Plasma sphingolipids in human cirrhosis compared with normal liver histology

Blood plasma from adults with biopsy-confirmed cirrhosis in the context of fatty liver disease was compared with plasma from surgical patients whose liver histology was normal. Sphingolipid species were quantified by targeted LC-MS/MS. Plasma sphingomyelins and ceramides are carried mainly on lipoproteins that the liver secretes.

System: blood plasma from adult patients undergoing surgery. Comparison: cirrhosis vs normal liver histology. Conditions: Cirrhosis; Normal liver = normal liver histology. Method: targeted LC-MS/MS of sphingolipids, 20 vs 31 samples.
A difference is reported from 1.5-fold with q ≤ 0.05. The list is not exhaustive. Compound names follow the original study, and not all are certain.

Of 97 compounds tested, 8 were higher and 16 lower in “Cirrhosis” than in “Normal liver”.

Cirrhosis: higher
name,fold_change,q
GlcCer 18:1;O2/26:1,2.5-fold,0.02
Cer 18:1;O/26:1,2.2-fold,0.04
HexCer 18:1;O2/26:1,2.1-fold,0.03
GlcCer 18:1;O2/26:0,2.1-fold,0.03
GlcCer 18:1;O2/24:1,2-fold,0.03
HexCer 18:1;O2/26:0,1.9-fold,0.04
HexCer 18:1;O2/24:1,1.8-fold,0.02
Cer 18:1;O/16:0,1.6-fold,0.04

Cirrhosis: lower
molecule,fold_change,q
Cer 18:0;O/22:0,2.7-fold,0.005
SM 18:1;O2/18:1,2.6-fold,4e-05
SM 18:1;O2/20:0,2.5-fold,9e-05
Cer 18:0;O/18:0,2.4-fold,0.002
Cer 18:0;O/24:0,2.4-fold,0.01
SM 18:1;O2/22:0,2.4-fold,0.0002
Cer 18:1;O2/24:0,2.4-fold,9e-05
Cer with a 18:0 acyl chain,2.3-fold,4e-05
SM 18:1;O2/18:0,2.3-fold,0.0001
Cer 18:1;O2/22:0,2.1-fold,0.0001
SM 18:0;O2/22:0,2.1-fold,0.0006
Cer 18:0;O/20:0,2-fold,0.005
SM 18:0;O2/24:0,1.8-fold,0.02
SM 18:1;O2/24:0,1.7-fold,0.02
SM 18:0;O2/18:0,1.7-fold,0.001
Cer with a 20:0 acyl chain,1.6-fold,0.0002

Sphingomyelins and long-chain ceramides are 1.6- to 2.7-fold lower in cirrhosis, consistent with reduced hepatic lipoprotein output. Glucosyl- and hexosylceramides carrying 24:1, 26:0 or 26:1 acyl chains rise about two-fold, so glycosylated very-long-chain species move opposite to the bulk of plasma sphingolipids. Cirrhotic patients can differ from controls in nutrition, medication and illness severity, and these differences may contribute.